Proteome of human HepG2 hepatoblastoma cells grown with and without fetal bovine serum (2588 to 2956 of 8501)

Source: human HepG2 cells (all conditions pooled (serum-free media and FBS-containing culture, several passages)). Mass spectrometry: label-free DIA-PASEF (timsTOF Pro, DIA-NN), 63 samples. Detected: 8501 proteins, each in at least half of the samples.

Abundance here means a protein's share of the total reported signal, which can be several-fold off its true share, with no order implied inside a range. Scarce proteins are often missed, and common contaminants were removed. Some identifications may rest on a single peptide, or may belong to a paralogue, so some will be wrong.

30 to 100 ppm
AASDHPPT L-aminoadipate-semialdehyde dehydrogenase-phosphopantetheinyl transferase
AASS Alpha-aminoadipic semialdehyde synthase, mitochondrial
AATF Protein AATF
ABHD16A Phosphatidylserine lipase ABHD16A
ABT1 Activator of basal transcription 1
ACAD8 Isobutyryl-CoA dehydrogenase, mitochondrial
ACP2 Lysosomal acid phosphatase
ACYP2 Acylphosphatase-2
ADD3 Gamma-adducin
ADGRG6 Adhesion G-protein coupled receptor G6
ADPGK ADP-dependent glucokinase
ADPRS ADP-ribosylhydrolase ARH3
AHCTF1 Protein ELYS
AIFM2 Ferroptosis suppressor protein 1
AIG1 Androgen-induced gene 1 protein
AKAP8 A-kinase anchor protein 8
AKT1S1 Proline-rich AKT1 substrate 1
ALDH16A1 Aldehyde dehydrogenase family 16 member A1
ANXA2 Annexin A2
APOOL MICOS complex subunit MIC27
APTX Aprataxin
ARFRP1 ADP-ribosylation factor-related protein 1
ARID1A AT-rich interactive domain-containing protein 1A
ARL6IP1 ADP-ribosylation factor-like protein 6-interacting protein 1
ARMCX3 Armadillo repeat-containing X-linked protein 3
ARPC1A Actin-related protein 2/3 complex subunit 1A
ARPP19 cAMP-regulated phosphoprotein 19
ARSA Arylsulfatase A
ARSL Arylsulfatase L
ATP2B4 Plasma membrane calcium-transporting ATPase 4
ATP6V1D V-type proton ATPase subunit D
ATXN2 Ataxin-2
AURKAIP1 Small ribosomal subunit protein mS38
B3GAT3 Galactosylgalactosylxylosylprotein 3-beta-glucuronosyltransferase 3
BAK1 Bcl-2 homologous antagonist/killer
BCL2L1 Bcl-2-like protein 1
BCS1L Mitochondrial chaperone BCS1
BET1 BET1 homolog
BET1L BET1-like protein
BNIP1 Vesicle transport protein SEC20
BTN2A1 Butyrophilin subfamily 2 member A1
CA5A Carbonic anhydrase 5A, mitochondrial
CAMSAP3 Calmodulin-regulated spectrin-associated protein 3
CARS2 Probable cysteine--tRNA ligase, mitochondrial
CASK Peripheral plasma membrane protein CASK
CASP7 Caspase-7
CBS Cystathionine beta-synthase
CBX1 Chromobox protein homolog 1
CBX3 Chromobox protein homolog 3
CBX5 Chromobox protein homolog 5
CCDC168 Leucine-rich repeat transmembrane protein CCDC168
CCDC83 Coiled-coil domain-containing protein 83
CCS Copper chaperone for superoxide dismutase
CDK5RAP1 Mitochondrial tRNA methylthiotransferase CDK5RAP1
CDKN2A Cyclin-dependent kinase inhibitor 2A
CDR2 Cerebellar degeneration-related protein 2
CEMIP2 Cell surface hyaluronidase CEMIP2
CHAMP1 Chromosome alignment-maintaining phosphoprotein 1
CHD1L Chromodomain-helicase-DNA-binding protein 1-like
CHMP4A Charged multivesicular body protein 4a
CHPT1 Cholinephosphotransferase 1
CHTOP Chromatin target of PRMT1 protein
CISD1 CDGSH iron-sulfur domain-containing protein 1
CLCC1 Chloride channel CLIC-like protein 1
CLIP1 CAP-Gly domain-containing linker protein 1
CLYBL Citramalyl-CoA lyase, mitochondrial
CMAS N-acylneuraminate cytidylyltransferase
CMC2 COX assembly mitochondrial protein 2 homolog
CNPY3 Protein canopy homolog 3
COG5 Conserved oligomeric Golgi complex subunit 5
COL18A1 Collagen alpha-1(XVIII) chain
COMTD1 Catechol O-methyltransferase domain-containing protein 1
COQ6 Ubiquinone biosynthesis monooxygenase COQ6, mitochondrial
COQ9 Ubiquinone biosynthesis protein COQ9, mitochondrial
CORIN Atrial natriuretic peptide-converting enzyme
CORO2A Coronin-2A
CPSF4 Cleavage and polyadenylation specificity factor subunit 4
CST3 Cystatin-C
CSTF1 Cleavage stimulation factor subunit 1
CTR9 RNA polymerase-associated protein CTR9 homolog
CUL3 Cullin-3
CUL5 Cullin-5
CWC15 Spliceosome-associated protein CWC15 homolog
CWC27 Spliceosome-associated protein CWC27 homolog
CYP2W1 Cytochrome P450 2W1
CYP4F11 Cytochrome P450 4F11
CYSTM1 Cysteine-rich and transmembrane domain-containing protein 1
DCAF11 DDB1- and CUL4-associated factor 11
DCAF13 DDB1- and CUL4-associated factor 13
DCPS m7GpppX diphosphatase
DDRGK1 DDRGK domain-containing protein 1
DDX19B ATP-dependent RNA helicase DDX19B
DDX20 Probable ATP-dependent RNA helicase DDX20
DGAT1 Diacylglycerol O-acyltransferase 1
DHFR Dihydrofolate reductase
DHODH Dihydroorotate dehydrogenase (quinone), mitochondrial
DHRS7B Dehydrogenase/reductase SDR family member 7B
DHX38 Pre-mRNA-splicing factor ATP-dependent RNA helicase PRP16
DIMT1 Dimethyladenosine transferase
DLG1 Disks large homolog 1
DMAP1 DNA methyltransferase 1-associated protein 1
DNAJC19 Mitochondrial import inner membrane translocase subunit TIM14
DNAJC2 DnaJ homolog subfamily C member 2
DNAJC9 DnaJ homolog subfamily C member 9
DNTTIP2 Deoxynucleotidyltransferase terminal-interacting protein 2
DOHH Deoxyhypusine hydroxylase
EBAG9 Receptor-binding cancer antigen expressed on SiSo cells
EDC3 Enhancer of mRNA-decapping protein 3
EED Polycomb protein EED
EIF1AY Eukaryotic translation initiation factor 1A, Y-chromosomal
ELAC2 Zinc phosphodiesterase ELAC protein 2
ELMO2 Engulfment and cell motility protein 2
EMC2 ER membrane protein complex subunit 2
EMC8 ER membrane protein complex subunit 8
EPB41 Protein 4.1
EXOC3 Exocyst complex component 3
F10 Coagulation factor X
FAF1 FAS-associated factor 1
FAM120A Constitutive coactivator of PPAR-gamma-like protein 1
FAM210B Protein FAM210B, mitochondrial
FAM8A1 Protein FAM8A1
FBXO7 F-box only protein 7
FCF1 rRNA-processing protein FCF1 homolog
FDX1 Adrenodoxin, mitochondrial
FKBP8 Peptidyl-prolyl cis-trans isomerase FKBP8
FNDC3B Fibronectin type III domain-containing protein 3B
FRG1 Protein FRG1
FUCA2 Plasma alpha-L-fucosidase
GALNT1 Polypeptide N-acetylgalactosaminyltransferase 1
GAS2 Growth arrest-specific protein 2
GATD1 Glutamine amidotransferase-like class 1 domain-containing protein 1
GBE1 1,4-alpha-glucan-branching enzyme
GBF1 Golgi-specific brefeldin A-resistance guanine nucleotide exchange factor 1
GCLM Glutamate--cysteine ligase regulatory subunit
GEMIN5 Gem-associated protein 5
GNL3L Guanine nucleotide-binding protein-like 3-like protein
GOLGB1 Golgin subfamily B member 1
GOLIM4 Golgi integral membrane protein 4
GOLPH3 Golgi phosphoprotein 3
GOLT1B Vesicle transport protein GOT1B
GOPC Golgi-associated PDZ and coiled-coil motif-containing protein
GOSR2 Golgi SNAP receptor complex member 2
GRTP1 Growth hormone-regulated TBC protein 1
GSDME Gasdermin-E
GSTT1 Glutathione S-transferase theta-1
GTF2F2 General transcription factor IIF subunit 2
GTF3C1 General transcription factor 3C polypeptide 1
GTPBP10 GTP-binding protein 10
GYG1 Glycogenin-1
H3-3A Histone H3.3
H6PD GDH/6PGL endoplasmic bifunctional protein
HAGH Hydroxyacylglutathione hydrolase, mitochondrial
HAS1 Hyaluronan synthase 1
HAX1 HCLS1-associated protein X-1
HDAC6 Protein deacetylase HDAC6
HDGFL2 Hepatoma-derived growth factor-related protein 2
HEATR3 HEAT repeat-containing protein 3
HEPACAM Hepatic and glial cell adhesion molecule
HMOX1 Heme oxygenase 1
HSD17B2 17-beta-hydroxysteroid dehydrogenase type 2
HSPA13 Heat shock 70 kDa protein 13
HSPBP1 Hsp70-binding protein 1
ILK Scaffold protein ILK
INTS1 Integrator complex subunit 1
INTS11 Integrator complex subunit 11
ISYNA1 Inositol-3-phosphate synthase 1
ITGA6 Integrin alpha-6
ITGAV Integrin alpha-V
KGD4 Alpha-ketoglutarate dehydrogenase component 4
KMT2D Histone-lysine N-methyltransferase 2D
KPNA7 Importin subunit alpha-8
L1CAM Neural cell adhesion molecule L1
LARP4B La-related protein 4B
LARP7 La-related protein 7
LCMT1 Leucine carboxyl methyltransferase 1
LDLR Low-density lipoprotein receptor
LIMA1 LIM domain and actin-binding protein 1
LIN7C Protein lin-7 homolog C
LRRC1 Leucine-rich repeat-containing protein 1
LRRC40 Leucine-rich repeat-containing protein 40
LSM8 U6 snRNA-associated Sm-like protein LSm8
LTV1 Protein LTV1 homolog
LUC7L Putative RNA-binding protein Luc7-like 1
LZTFL1 Leucine zipper transcription factor-like protein 1
MAK16 Protein MAK16 homolog
MANBA Beta-mannosidase
MAPRE2 Microtubule-associated protein RP/EB family member 2
MCEE Methylmalonyl-CoA epimerase, mitochondrial
MCRIP1 Mapk-regulated corepressor-interacting protein 1
MCU Calcium uniporter protein, mitochondrial
MDN1 Midasin
METTL17 Ribosome assembly protein METTL17, mitochondrial
MFAP1 Microfibrillar-associated protein 1
MKKS Alternative protein MKKS
MOB4 MOB-like protein phocein
MON2 Protein MON2 homolog
MRI1 Methylthioribose-1-phosphate isomerase
MRM1 rRNA methyltransferase 1, mitochondrial
MRM3 rRNA methyltransferase 3, mitochondrial
MRPL10 Large ribosomal subunit protein uL10m
MRPL33 Large ribosomal subunit protein bL33m
MRPL48 Large ribosomal subunit protein mL48
MRPS12 Small ribosomal subunit protein uS12m
MRPS21 Small ribosomal subunit protein bS21m
MRPS24 Small ribosomal subunit protein uS3m
MT-CYB Cytochrome b
MTA1 Metastasis-associated protein MTA1
MTG1 Mitochondrial ribosome-associated GTPase 1
MTMR12 Myotubularin-related protein 12
MTOR Serine/threonine-protein kinase mTOR
MVP Major vault protein
MYG1 MYG1 exonuclease
MYO9B Unconventional myosin-IXb
MYOF Myoferlin
NAGA Alpha-N-acetylgalactosaminidase
NBN Nibrin
NCBP3 Nuclear cap-binding protein subunit 3
NDUFAF5 Arginine-hydroxylase NDUFAF5, mitochondrial
NEK9 Serine/threonine-protein kinase Nek9
NFKB1 Nuclear factor NF-kappa-B p105 subunit
NGDN Neuroguidin
NHLRC2 NHL repeat-containing protein 2
NIBAN2 Protein Niban 2
NOL4L Nucleolar protein 4-like
NOL6 Nucleolar protein 6
NOP14 Nucleolar protein 14
NSUN4 5-cytosine rRNA methyltransferase NSUN4
NTPCR Cancer-related nucleoside-triphosphatase
NUDCD2 NudC domain-containing protein 2
NUDT16L1 Tudor-interacting repair regulator protein
NUMB Protein numb homolog
OSBP Oxysterol-binding protein 1
OSBPL10 Oxysterol-binding protein-related protein 10
OSBPL8 Oxysterol-binding protein-related protein 8
P3H3 Prolyl 3-hydroxylase 3
PALS2 Protein PALS2
PAM16 Mitochondrial import inner membrane translocase subunit TIM16
PARVA Alpha-parvin
PAXBP1 PAX3- and PAX7-binding protein 1
PCID2 PCI domain-containing protein 2
PCM1 Pericentriolar material 1 protein
PDS5B Sister chromatid cohesion protein PDS5 homolog B
PDSS2 All trans-polyprenyl-diphosphate synthase PDSS2
PGC Gastricsin
PGGT1B Geranylgeranyl transferase type-1 subunit beta
PHPT1 14 kDa phosphohistidine phosphatase
PI4KA Phosphatidylinositol 4-kinase alpha
PIGT GPI-anchor transamidase component PIGT
PIK3C2A Phosphatidylinositol 4-phosphate 3-kinase C2 domain-containing subunit alpha
PIK3C3 Phosphatidylinositol 3-kinase catalytic subunit type 3
PIP4P1 Type 1 phosphatidylinositol 4,5-bisphosphate 4-phosphatase
PLA2G12B Group XIIB secretory phospholipase A2-like protein
PLA2G15 Lysosomal phospholipase A and acyltransferase
PLPP6 Polyisoprenoid diphosphate/phosphate phosphohydrolase PLPP6
PLXNB2 Plexin-B2
POGLUT3 Protein O-glucosyltransferase 3
POLR1D DNA-directed RNA polymerases I and III subunit RPAC2
POLRMT DNA-directed RNA polymerase, mitochondrial
PPCS Phosphopantothenate--cysteine ligase
PPIL4 Peptidyl-prolyl cis-trans isomerase-like 4
PPP2R2A Serine/threonine-protein phosphatase 2A 55 kDa regulatory subunit B alpha isoform
PPP3CA Protein phosphatase 3 catalytic subunit alpha
PPP4R3A Serine/threonine-protein phosphatase 4 regulatory subunit 3A
PRKACA cAMP-dependent protein kinase catalytic subunit alpha
PRKAG1 5'-AMP-activated protein kinase subunit gamma-1
PRKCD Protein kinase C delta type
PRODH2 Hydroxyproline dehydrogenase
PROX1 Prospero homeobox protein 1
PRPF38A Pre-mRNA-splicing factor 38A
PRTFDC1 Phosphoribosyltransferase domain-containing protein 1
PSMG2 Proteasome assembly chaperone 2
PTPRA Receptor-type tyrosine-protein phosphatase alpha
PUDP Pseudouridine-5'-phosphatase
RABIF Guanine nucleotide exchange factor MSS4
RABL3 Rab-like protein 3
RBBP7 Histone-binding protein RBBP7
RBM22 Pre-mRNA-splicing factor RBM22
RBM6 RNA-binding protein 6
RBMXL1 RNA binding motif protein, X-linked-like-1
RBPMS RNA-binding protein with multiple splicing
RCOR1 REST corepressor 1
RDH13 Retinol dehydrogenase 13
REXO2 Oligoribonuclease, mitochondrial
RFX5 DNA-binding protein RFX5
RIMOC1 RAB7A-interacting MON1-CCZ1 complex subunit 1
RING1 E3 ubiquitin-protein ligase RING1
RNF213 E3 ubiquitin-protein ligase RNF213
RPF1 Ribosome production factor 1
RPRD1A Regulation of nuclear pre-mRNA domain-containing protein 1A
RPRD2 Regulation of nuclear pre-mRNA domain-containing protein 2
RPS19BP1 Active regulator of SIRT1
RPS6KA1 Ribosomal protein S6 kinase alpha-1
RRP8 Ribosomal RNA-processing protein 8
RTCA RNA 3'-terminal phosphate cyclase
RTF1 RNA polymerase-associated protein RTF1 homolog
SCLY Selenocysteine lyase
SCRIB Protein scribble homolog
SDR39U1 Epimerase family protein SDR39U1
SEH1L Nucleoporin SEH1
SERPINB6 Serpin B6
SF3B4 Splicing factor 3B subunit 4
SH3GLB1 Endophilin-B1
SLC27A4 Long-chain fatty acid transport protein 4
SLC31A1 High affinity copper uptake protein 1
SLC38A5 Sodium-coupled neutral amino acid transporter 5
SLC44A1 Choline transporter-like protein 1
SLC4A1AP Kanadaptin
SLC5A6 Sodium-dependent multivitamin transporter
SLTM SAFB-like transcription modulator
SLX9 Ribosome biogenesis protein SLX9 homolog
SMAD2 Mothers against decapentaplegic homolog 2
SMC2 Structural maintenance of chromosomes protein 2
SNIP1 Smad nuclear-interacting protein 1
SOX9 Transcription factor SOX-9
SPTLC1 Serine palmitoyltransferase 1
ST6GAL1 Beta-galactoside alpha-2,6-sialyltransferase 1
STX5 Syntaxin-5
SUMF2 Inactive C-alpha-formylglycine-generating enzyme 2
SUPT5H Transcription elongation factor SPT5
TBC1D23 TBC1 domain family member 23
TBCC Tubulin-specific chaperone C
TBCD Tubulin-specific chaperone D
TCAF1 TRPM8 channel-associated factor 1
TCEA3 Transcription elongation factor A protein 3
TGFBR3 Transforming growth factor beta receptor type 3
TGOLN2 Trans-Golgi network integral membrane protein 2
THOC7 THO complex subunit 7
TIGAR Fructose-2,6-bisphosphatase TIGAR
TIMM10 Mitochondrial import inner membrane translocase subunit Tim10
TIMM8B Mitochondrial import inner membrane translocase subunit Tim8 B
TJP1 Tight junction protein 1
TMEM120A Transmembrane protein 120A
TMEM147 BOS complex subunit TMEM147
TMEM177 Transmembrane protein 177
TMTC3 Protein O-mannosyl-transferase TMTC3
TOLLIP Toll-interacting protein
TOMM5 Mitochondrial import receptor subunit TOM5 homolog
TP53RK EKC/KEOPS complex subunit TP53RK
TPRKB EKC/KEOPS complex subunit TPRKB
TRAPPC3 Trafficking protein particle complex subunit 3
TRIM24 Transcription intermediary factor 1-alpha
TSG101 Tumor susceptibility gene 101 protein
TSPAN9 Tetraspanin-9
TSR1 Pre-rRNA-processing protein TSR1 homolog
TWF1 Twinfilin-1
TXLNA Alpha-taxilin
UBA5 Ubiquitin-like modifier-activating enzyme 5
UBL4A Ubiquitin-like protein 4A
UBL5 Ubiquitin-like protein 5
UFC1 Ubiquitin-fold modifier-conjugating enzyme 1
UQCRB Cytochrome b-c1 complex subunit 7
UTP11 Probable U3 small nucleolar RNA-associated protein 11
UTP14A U3 small nucleolar RNA-associated protein 14 homolog A
UTP25 U3 small nucleolar RNA-associated protein 25 homolog
UXS1 UDP-glucuronic acid decarboxylase 1
VAMP5 Vesicle-associated membrane protein 5
VARS2 Valine--tRNA ligase, mitochondrial
VASP Vasodilator-stimulated phosphoprotein
VPS54 Vacuolar protein sorting-associated protein 54
WASF2 Actin-binding protein WASF2
WASH6P WAS protein family homolog 6
WDFY1 WD repeat and FYVE domain-containing protein 1
WRNIP1 ATPase WRNIP1
YLPM1 YLP motif-containing protein 1
YY1 Transcriptional repressor protein YY1
ZC3HAV1 Zinc finger CCCH-type antiviral protein 1
ZNF428 Zinc finger protein 428
ZNF787 Zinc finger protein 787
ZPR1 Zinc finger protein ZPR1